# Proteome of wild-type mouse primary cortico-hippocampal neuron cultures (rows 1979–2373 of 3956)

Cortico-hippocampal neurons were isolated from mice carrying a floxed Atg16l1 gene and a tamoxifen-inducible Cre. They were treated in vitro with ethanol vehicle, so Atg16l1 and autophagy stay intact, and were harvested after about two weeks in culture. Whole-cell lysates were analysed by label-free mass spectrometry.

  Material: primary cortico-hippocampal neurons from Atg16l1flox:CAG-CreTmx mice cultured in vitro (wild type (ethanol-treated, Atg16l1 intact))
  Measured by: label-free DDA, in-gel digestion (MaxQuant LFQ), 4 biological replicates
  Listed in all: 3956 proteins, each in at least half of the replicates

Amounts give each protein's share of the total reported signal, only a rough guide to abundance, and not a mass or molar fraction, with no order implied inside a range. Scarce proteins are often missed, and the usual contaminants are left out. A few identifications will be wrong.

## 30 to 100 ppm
  Abcb9 ABC-type oligopeptide transporter ABCB9
  Abcf1 ATP-binding cassette sub-family F member 1
  Abhd4 (Lyso)-N-acylphosphatidylethanolamine lipase
  Abi2 Abl interactor 2
  Acbd5 Acyl-CoA-binding domain-containing protein 5
  Acin1 Apoptotic chromatin condensation inducer in the nucleus
  Acsl1 Long-chain-fatty-acid--CoA ligase 1
  Acss1 Acetyl-coenzyme A synthetase 2-like, mitochondrial
  Acss2 Acetyl-coenzyme A synthetase, cytoplasmic
  Actl6b Actin-like protein 6B
  Adam10 Disintegrin and metalloproteinase domain-containing protein 10
  Adgrl1 Adhesion G protein-coupled receptor L1
  Adissp Adipose-secreted signaling protein
  Adrm1 Proteasomal ubiquitin receptor ADRM1
  Agap3 Arf-GAP with GTPase, ANK repeat and PH domain-containing protein 3
  Aip AH receptor-interacting protein
  Ak4 Adenylate kinase 4, mitochondrial
  Ampd3 AMP deaminase 3
  Amt Aminomethyltransferase, mitochondrial
  Ap3m2 AP-3 complex subunit mu-2
  Ap3s1 AP-3 complex subunit sigma-1
  Apip Methylthioribulose-1-phosphate dehydratase
  Aprt Adenine phosphoribosyltransferase
  Arfgef1 Brefeldin A-inhibited guanine nucleotide-exchange protein 1
  Arfgef3 Brefeldin A-inhibited guanine nucleotide-exchange protein 3
  Arfip1 Arfaptin-1
  Arhgap32 Rho GTPase-activating protein 32
  Arhgef2 Rho guanine nucleotide exchange factor 2
  Arih1 E3 ubiquitin-protein ligase ARIH1
  Arl1 ADP-ribosylation factor-like protein 1
  Armc1 Armadillo repeat-containing protein 1
  Arpp19 cAMP-regulated phosphoprotein 19
  Asap2 Arf-GAP with SH3 domain, ANK repeat and PH domain-containing protein 2
  Asl Argininosuccinate lyase
  Asns Asparagine synthetase [glutamine-hydrolyzing]
  Atcay Caytaxin
  Atp9a Probable phospholipid-transporting ATPase IIA
  Auh Methylglutaconyl-CoA hydratase, mitochondrial
  Bcat1 Branched-chain-amino-acid aminotransferase, cytosolic
  Bcat2 Branched-chain-amino-acid aminotransferase, mitochondrial
  Bckdha 2-oxoisovalerate dehydrogenase subunit alpha, mitochondrial
  Bicd2 Protein bicaudal D homolog 2
  Birc6 Dual E2 ubiquitin-conjugating enzyme/E3 ubiquitin-protein ligase BIRC6
  Blvra Biliverdin reductase A
  Bpnt2 Golgi-resident adenosine 3',5'-bisphosphate 3'-phosphatase
  Bri3bp BRI3-binding protein
  Brsk1 Serine/threonine-protein kinase BRSK1
  Camk4 Calcium/calmodulin-dependent protein kinase type IV
  Camsap2 Calmodulin-regulated spectrin-associated protein 2
  Ccar1 Cell division cycle and apoptosis regulator protein 1
  Ccdc124 Coiled-coil domain-containing protein 124
  Ccdc6 Coiled-coil domain-containing protein 6
  Cct6b T-complex protein 1 subunit zeta-2
  Cdc23 Cell division cycle protein 23 homolog
  Cdc42bpa Serine/threonine-protein kinase MRCK alpha
  Chchd4 Mitochondrial intermembrane space import and assembly protein 40
  Cnpy3 Protein canopy homolog 3
  Cntfr Ciliary neurotrophic factor receptor subunit alpha
  Coasy Bifunctional coenzyme A synthase
  Col18a1 Collagen alpha-1(XVIII) chain
  Commd9 COMM domain-containing protein 9
  Coro7 Coronin-7
  Cp Ceruloplasmin
  Cpd Carboxypeptidase D
  Cpne3 Copine-3
  Cpne6 Copine-6
  Cpt1c Palmitoyl thioesterase CPT1C
  Crat Carnitine O-acetyltransferase
  Crip1 Cysteine-rich protein 1
  Crot Peroxisomal carnitine O-octanoyltransferase
  Cryzl1 Quinone oxidoreductase-like protein 1
  Csnk1a1 Casein kinase I isoform alpha
  Csnk1e Casein kinase I isoform epsilon
  Cstf2 Cleavage stimulation factor subunit 2
  Cttnbp2 Cortactin-binding protein 2
  Cttnbp2nl CTTNBP2 N-terminal-like protein
  Cul4a Cullin-4A
  Czib CXXC motif containing zinc binding protein
  Dap3 Small ribosomal subunit protein mS29
  Dcaf7 DDB1- and CUL4-associated factor 7
  Dcps m7GpppX diphosphatase
  Dctn5 Dynactin subunit 5
  Ddx42 ATP-dependent RNA helicase DDX42
  Ddx46 Probable ATP-dependent RNA helicase DDX46
  Denr Density-regulated protein
  Dglucy D-glutamate cyclase, mitochondrial
  Dhx30 ATP-dependent RNA helicase DHX30
  Dip2c Dip2c protein
  Dmd Dystrophin
  Dnajc3 DnaJ homolog subfamily C member 3
  Dnajc8 DnaJ homolog subfamily C member 8
  Dpp8 Dipeptidyl peptidase 8
  Dpy30 Protein dpy-30 homolog
  Drg1 Developmentally-regulated GTP-binding protein 1
  Eef1e1 Eukaryotic translation elongation factor 1 epsilon-1
  Ehd3 EH domain-containing protein 3
  Eif2a Eukaryotic translation initiation factor 2A
  Eif2b2 Translation initiation factor eIF2B subunit beta
  Eif2b3 Translation initiation factor eIF2B subunit gamma
  Eipr1 EARP and GARP complex-interacting protein 1
  Elp2 Elongator complex protein 2
  Elp3 Elongator complex protein 3
  Emc2 ER membrane protein complex subunit 2
  Eml1 Echinoderm microtubule-associated protein-like 1
  Eml4 Echinoderm microtubule-associated protein-like 4
  Enoph1 Enolase-phosphatase E1
  Enpp5 Ectonucleotide pyrophosphatase/phosphodiesterase family member 5
  Epn1 Epsin-1
  Erc2 ERC protein 2
  Evl Ena/VASP-like protein
  Ewsr1 RNA-binding protein EWS
  Exoc6b Exocyst complex component 6B
  Exoc7 Exocyst complex component 7
  Exog Nuclease EXOG, mitochondrial
  Fads1 Acyl-CoA (8-3)-desaturase
  Fahd1 Oxaloacetate tautomerase FAHD1, mitochondrial
  Fahd2a Oxaloacetate tautomerase Fahd2a, mitochondrial
  Fam114a2 Protein FAM114A2
  Fbxl16 F-box/LRR-repeat protein 16
  Fnta Protein farnesyltransferase/geranylgeranyltransferase type-1 subunit alpha
  Folh1 Glutamate carboxypeptidase 2
  Ftl1 Ferritin light chain 1
  Fubp3 Far upstream element (FUSE) binding protein 3
  Fyn Tyrosine-protein kinase Fyn
  Gabarapl2 Gamma-aminobutyric acid receptor-associated protein-like 2
  Gabrb3 Gamma-aminobutyric acid receptor subunit beta-3
  Gapvd1 GTPase-activating protein and VPS9 domain-containing protein 1
  Gas7 Growth arrest-specific protein 7
  Gatd1 Glutamine amidotransferase-like class 1 domain-containing protein 1
  Gbf1 Golgi-specific brefeldin A-resistance guanine nucleotide exchange factor 1
  Gcdh Glutaryl-CoA dehydrogenase, mitochondrial
  Gfer FAD-linked sulfhydryl oxidase ALR
  Ggh Gamma-glutamyl hydrolase
  Gldc Glycine dehydrogenase (decarboxylating), mitochondrial
  Gmppb Mannose-1-phosphate guanylyltransferase catalytic subunit beta
  Gmpr GMP reductase 1
  Gnl1 Guanine nucleotide-binding protein-like 1
  Golm2 Protein GOLM2
  Gpnmb Transmembrane glycoprotein NMB
  Gria3 Glutamate receptor 3
  Grin1 Glutamate receptor ionotropic, NMDA 1
  Grin2b Glutamate receptor ionotropic, NMDA 2B
  Gripap1 GRIP1-associated protein 1
  Gtpbp1 GTP-binding protein 1
  Gucy1b1 Guanylate cyclase soluble subunit beta-1
  H1f10 H1 histone family, member X
  H2-D1/H2-L H-2 class I histocompatibility antigen, D-B alpha chain
  H2az2/H2az1 Histone H2A.V
  Hacd2 Very-long-chain (3R)-3-hydroxyacyl-CoA dehydratase 2
  Hapln1 Hyaluronan and proteoglycan link protein 1
  Hcfc1 Host cell factor 1
  Heatr5b HEAT repeat-containing protein 5B
  Hectd1 E3 ubiquitin-protein ligase HECTD1
  Hint2 Adenosine 5'-monophosphoramidase HINT2
  Hmgb2 High mobility group protein B2
  Hmgcl Hydroxymethylglutaryl-CoA lyase, mitochondrial
  Hopx Homeodomain-only protein
  Hpca Neuron-specific calcium-binding protein hippocalcin
  Hsd17b11 Estradiol 17-beta-dehydrogenase 11
  Hspa13 Heat shock 70 kDa protein 13
  Hspb8 Heat shock protein beta-8
  Htt Huntingtin
  Hypk Huntingtin-interacting protein K
  Icam1 Intercellular adhesion molecule 1
  Ifitm3 Interferon-induced transmembrane protein 3
  Igf2r Cation-independent mannose-6-phosphate receptor
  Impact Protein IMPACT
  Inf2 Inverted formin-2
  Inpp1 Inositol polyphosphate 1-phosphatase
  Iqgap2 Ras GTPase-activating-like protein IQGAP2
  Iqsec1 IQ motif and SEC7 domain-containing protein 1
  Ist1 IST1 homolog
  Itfg1 T-cell immunomodulatory protein
  Itga1 Integrin alpha-1
  Itm2b Integral membrane protein 2B
  Kalrn Kalirin
  Khdrbs3 KH domain-containing, RNA-binding, signal transduction-associated protein 3
  Kidins220 Kinase D-interacting substrate of 220 kDa
  Kifap3 Kinesin-associated protein 3
  Kpna6 Importin subunit alpha-7
  Ldah Lipid droplet-associated hydrolase
  Lgals3bp Galectin-3-binding protein
  Lgalsl Galectin-related protein
  Lims1 LIM and senescent cell antigen-like-containing domain protein 1
  Lnpk Endoplasmic reticulum junction formation protein lunapark
  Lrrc4b Leucine-rich repeat-containing protein 4B
  Lsm2 U6 snRNA-associated Sm-like protein LSm2
  Lss Lanosterol synthase
  Luc7l3 Luc7-like protein 3
  Madd MAP kinase-activating death domain protein
  Map2k2 Dual specificity mitogen-activated protein kinase kinase 2
  Mark2 Serine/threonine-protein kinase MARK2
  Mecr Enoyl-[acyl-carrier-protein] reductase, mitochondrial
  Memo1 Protein MEMO1
  Mfn2 Mitofusin-2
  Mia3 Transport and Golgi organization protein 1 homolog
  Mmut Methylmalonyl-CoA mutase, mitochondrial
  Mob4 MOB-like protein phocein
  Mpc1 Mitochondrial pyruvate carrier 1
  Mpi Mannose-6-phosphate isomerase
  Mrps5 Small ribosomal subunit protein uS5m
  Msi2 RNA-binding protein Musashi homolog 2
  Mvd Diphosphomevalonate decarboxylase
  Mydgf Myeloid-derived growth factor
  Myo1b Unconventional myosin-Ib
  Nagk N-acetyl-D-glucosamine kinase
  Nasp Nuclear autoantigenic sperm protein
  Ncam2 Neural cell adhesion molecule 2
  Ncan Neurocan core protein
  Ncoa5 Nuclear receptor coactivator 5
  Ncs1 Neuronal calcium sensor 1
  Ndufb6 NADH dehydrogenase [ubiquinone] 1 beta subcomplex subunit 6
  Necap1 Adaptin ear-binding coat-associated protein 1
  Nectin1 Nectin-1
  Nfu1 NFU1 iron-sulfur cluster scaffold homolog, mitochondrial
  Niban2 Protein Niban 2
  Nit1 Deaminated glutathione amidase
  Nqo2 Ribosyldihydronicotinamide dehydrogenase [quinone]
  Nrxn3 Neurexin-3
  Nt5c2 Cytosolic purine 5'-nucleotidase
  Nt5c3b 7-methylguanosine phosphate-specific 5'-nucleotidase
  Nudcd2 NudC domain-containing protein 2
  Nudt2 Bis(5'-nucleosyl)-tetraphosphatase [asymmetrical]
  Nudt5 ADP-sugar pyrophosphatase
  Numbl Numb-like protein
  Nup155 Nuclear pore complex protein Nup155
  Nup210 Nuclear pore membrane glycoprotein 210
  Ogfr Opioid growth factor receptor
  Oxsr1 Serine/threonine-protein kinase OSR1
  Pabpc4 Polyadenylate-binding protein
  Pabpn1 Polyadenylate-binding protein 2
  Pak3 Serine/threonine-protein kinase PAK 3
  Parva Alpha-parvin
  Pcbp3 Poly(rC)-binding protein 3
  Pcdhgb7 Protocadherin gamma B7
  Pcnp PEST proteolytic signal-containing nuclear protein
  Pcp4 Calmodulin regulator protein PCP4
  Pdcd10 Programmed cell death protein 10
  Pdlim1 PDZ and LIM domain protein 1
  Pdlim2 PDZ and LIM domain protein 2
  Pepd Xaa-Pro dipeptidase
  Pex19 Peroxisomal biogenesis factor 19
  Pgpep1 Pyroglutamyl-peptidase 1
  Phf24 PHD finger protein 24
  Phyhd1 Phytanoyl-CoA dioxygenase domain-containing protein 1
  Pitpnb Phosphatidylinositol transfer protein beta isoform
  Pkia cAMP-dependent protein kinase inhibitor alpha
  Plcg1 1-phosphatidylinositol 4,5-bisphosphate phosphodiesterase gamma-1
  Plcl2 Inactive phospholipase C-like protein 2
  Plp1 Myelin proteolipid protein
  Plpp3 Phospholipid phosphatase 3
  Plppr3 Phospholipid phosphatase-related protein type 3
  Plxna2 Plexin-A2
  Pnn Pinin
  Ppif Peptidyl-prolyl cis-trans isomerase F, mitochondrial
  Ppil1 Peptidyl-prolyl cis-trans isomerase-like 1
  Ppp2r5a Serine/threonine-protein phosphatase 2A 56 kDa regulatory subunit alpha isoform
  Praf2 PRA1 family protein 2
  Preb Guanine nucleotide-exchange factor SEC12
  Prpf40a Pre-mRNA-processing factor 40 homolog A
  Prss23 Serine protease 23
  Psme3 Proteasome activator complex subunit 3
  Ptcd3 Small ribosomal subunit protein mS39
  Pter N-acetyltaurine hydrolase
  Ptgfrn Prostaglandin F2 receptor negative regulator
  Ptgr3 Prostaglandin reductase-3
  Ptk7 Inactive tyrosine-protein kinase 7
  Ptpn23 Tyrosine-protein phosphatase non-receptor type 23
  Ptpra Receptor-type tyrosine-protein phosphatase alpha
  Ptrh2 Peptidyl-tRNA hydrolase 2, mitochondrial
  Rab12 Ras-related protein Rab-12
  Rab3gap1 Rab3 GTPase-activating protein catalytic subunit
  Rabep1 Rab GTPase-binding effector protein 1
  Raly RNA-binding protein Raly
  Rap1gap Rap1 GTPase-activating protein 1
  Rap2a Ras-related protein Rap-2a
  Rapgef2 Rap guanine nucleotide exchange factor 2
  Rasgrp2 RAS guanyl-releasing protein 2
  Rbm8a RNA-binding protein 8A
  Rbx1 E3 ubiquitin-protein ligase RBX1
  Reep2 Receptor expression-enhancing protein 2
  Rer1 Protein RER1
  Ric8a Chaperone Ric-8A
  Rnf214 RING finger protein 214
  Rnf40 E3 ubiquitin-protein ligase BRE1B
  Rpap1 RNA polymerase II-associated protein 1
  Rplp1 Large ribosomal subunit protein P1
  Rps29 Small ribosomal subunit protein uS14
  Rraga Ras-related GTP-binding protein A
  Rras2 Ras-related protein R-Ras2
  RtcA RNA 3'-terminal phosphate cyclase
  Samhd1 Deoxynucleoside triphosphate triphosphohydrolase SAMHD1
  Sarm1 NAD(+) hydrolase SARM1
  Sart3 Spliceosome associated factor 3, U4/U6 recycling protein
  Sbds Ribosome maturation protein SBDS
  Scpep1 Retinoid-inducible serine carboxypeptidase
  Scrn2 Secernin-2
  Sec11a Signal peptidase complex catalytic subunit SEC11A
  Sec61a1 Protein transport protein Sec61 subunit alpha isoform 1
  Sec63 Translocation protein SEC63 homolog
  Sephs1 Selenide, water dikinase 1
  Septin4 Septin-4
  Sestd1 SEC14 domain and spectrin repeat-containing protein 1
  Setd3 Actin-histidine N-methyltransferase
  Sf1 Splicing factor 1
  Sf3a2 Splicing factor 3A subunit 2
  Sf3b5 Splicing factor 3B subunit 5
  Sgip1 SH3-containing GRB2-like protein 3-interacting protein 1
  Shroom2 Protein Shroom2
  Skic8 Superkiller complex protein 8
  Slc12a2 Solute carrier family 12 member 2
  Slc12a4 Solute carrier family 12 member 4
  Slc27a1 Long-chain fatty acid transport protein 1
  Slc39a10 Zinc transporter ZIP10
  Slc44a1 Choline transporter-like protein 1
  Slc5a3 Sodium/myo-inositol cotransporter
  Slc6a11 Sodium- and chloride-dependent GABA transporter 3
  Slc9a6 Sodium/hydrogen exchanger 6
  Smap Small acidic protein
  Smu1 WD40 repeat-containing protein SMU1
  Snap29 Synaptosomal-associated protein 29
  Snrpc U1 small nuclear ribonucleoprotein C
  Snta1 Alpha-1-syntrophin
  Sorcs2 VPS10 domain-containing receptor SorCS2
  Sorl1 Sortilin-related receptor
  Sparcl1 SPARC-like protein 1
  Spock1 Testican-1
  Sqstm1 Sequestosome-1
  Srrt Serrate RNA effector molecule homolog
  Srsf11 Serine and arginine-rich splicing factor 11
  Srsf6 Serine/arginine-rich splicing factor 6
  Stim1 Stromal interaction molecule 1
  Stk25 Serine/threonine-protein kinase 25
  Strip1 Striatin-interacting protein 1
  Stx6 Syntaxin-6
  Suox Sulfite oxidase, mitochondrial
  Supt16h FACT complex subunit SPT16
  Supt5h Transcription elongation factor SPT5
  Syn3 Synapsin-3
  Synpo Synaptopodin
  Synpo2 Synaptopodin-2
  Taok1 Serine/threonine-protein kinase TAO1
  Tbcd Tubulin-specific chaperone D
  Tbcel Tubulin-specific chaperone cofactor E-like protein
  Tcea1 Transcription elongation factor A protein 1
  Tcerg1 Transcription elongation regulator 1
  Thtpa Thiamine-triphosphatase
  Tial1 Nucleolysin TIAR
  Tkfc Triokinase/FMN cyclase
  Tmed4 Transmembrane emp24 domain-containing protein 4
  Tmem35a Novel acetylcholine receptor chaperone
  Tmod3 Tropomodulin-3
  Tmt1a Methyltransferase like 7A1
  Tmx1 Thioredoxin-related transmembrane protein 1
  Tmx4 Thioredoxin-related transmembrane protein 4
  Tomm34 Mitochondrial import receptor subunit TOM34
  Tor1aip1 Torsin-1A-interacting protein 1
  Tpd52 Tumor protein D52
  Trim32 E3 ubiquitin-protein ligase TRIM32
  Trim46 Tripartite motif-containing protein 46
  Trnt1 CCA tRNA nucleotidyltransferase 1, mitochondrial
  Tspan14 Tetraspanin-14
  Ttyh1 Protein tweety homolog 1
  Ttyh3 Protein tweety homolog 3
  Tubb2a Tubulin beta-2A chain
  Txn2 Thioredoxin, mitochondrial
  U2surp U2 snRNP-associated SURP motif-containing protein
  Uaca Uveal autoantigen with coiled-coil domains and ankyrin repeats
  Uba5 Ubiquitin-like modifier-activating enzyme 5
  Uba6 Ubiquitin-like modifier-activating enzyme 6
  Ube2k Ubiquitin-conjugating enzyme E2 K
  Uchl5 Ubiquitin carboxyl-terminal hydrolase isozyme L5
  Ugt1a6 UDP-glucuronosyltransferase 1A6
  Usp10 Ubiquitin carboxyl-terminal hydrolase 10
  Usp15 Ubiquitin carboxyl-terminal hydrolase 15
  Usp4 Ubiquitin carboxyl-terminal hydrolase 4
  Usp47 Ubiquitin carboxyl-terminal hydrolase 47
  Vac14 Protein VAC14 homolog
  Vgf Neurosecretory protein VGF
  Vnn1 Pantetheinase
  Vps11 Vacuolar protein sorting-associated protein 11 homolog
  Vps35l VPS35 endosomal protein-sorting factor-like
  Vps36 Vacuolar protein-sorting-associated protein 36
  Vps51 Vacuolar protein sorting-associated protein 51 homolog
  Vps53 Vacuolar protein sorting-associated protein 53 homolog
  Wdfy1 WD repeat and FYVE domain-containing protein 1
  Wdr82 WD repeat-containing protein 82
  Wnk1 Serine/threonine-protein kinase WNK1
  Ythdf2 YTH domain-containing family protein 2
  Ythdf3 YTH domain-containing family protein 3
  Zbtb18 Zinc finger and BTB domain-containing protein 18
  Zbtb20 Zinc finger and BTB domain-containing protein 20
  Zfr Zinc finger RNA-binding protein
  Znf326 DBIRD complex subunit ZNF326
  Znf512 Zinc finger protein 512